Title: LIP1 (Lipoyl synthase, mitochondrial), Arabidopsis thaliana

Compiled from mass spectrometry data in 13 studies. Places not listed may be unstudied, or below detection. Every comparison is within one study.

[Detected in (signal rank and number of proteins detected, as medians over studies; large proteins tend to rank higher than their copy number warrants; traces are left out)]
* whole plant; rank 2600 of 7700 (2 studies, 2100 to 3100)
* seedling; rank 2500 of 6100 (3 studies, 2000 to 3600)
* rosette; rank 1700 of 2500 (1 study)
* leaf; rank 2000 of 3100 (2 studies, 1900 to 2200)

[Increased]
* seeds of Arabidopsis thaliana accession Cvi-0; imbibed (48 h) vs after-ripened seeds, monosomal fraction: 1.8x (n=3)
* 8-day-old dark-grown seedlings of Arabidopsis thaliana; lon1-1 mutant vs wild type Col-0: 3.7x (n=3)

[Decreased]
* leaves of 28-day-old Arabidopsis thaliana plants; pNHP1 line vs wild type: 1.5x (n=3)
* leaves of 28-day-old Arabidopsis thaliana plants; pNHP2 line vs wild type: 1.6x (n=3)
* Arabidopsis thaliana Col-0 plants; carbon starvation vs control with carbon: 1.6x (n=4)
* Arabidopsis thaliana Col-0 plants; nitrogen starvation vs control with nitrogen: 1.9x (n=4)
* Arabidopsis thaliana plants; carbon starvation vs control with carbon, in atg7 knockout: 5.8x (n=4)
* Arabidopsis thaliana plants; nitrogen starvation vs control with nitrogen, in atg7 knockout: 1.9x (n=4)
* Arabidopsis thaliana plants; nitrogen starvation vs control with nitrogen, in atg8 nine-gene mutant: 4.5x (n=4)

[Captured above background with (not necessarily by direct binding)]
* anti-HA pull-downs from mitochondria purified from Arabidopsis thaliana; mtIF3-HA pull-down vs wild-type control pull-down: 4.5x (n=2)
* streptavidin pull-downs from roots of Arabidopsis thaliana seedlings fed biotin; CASP1-TurboID vs plasma membrane TurboID (SYP122): 7.2x (n=3)
* streptavidin pull-downs of biotinylated proteins from 4-day-old Arabidopsis thaliana seedlings; PNET1-TurboID pull-down vs wild type: quantified only in PNET1-TurboID (n=2)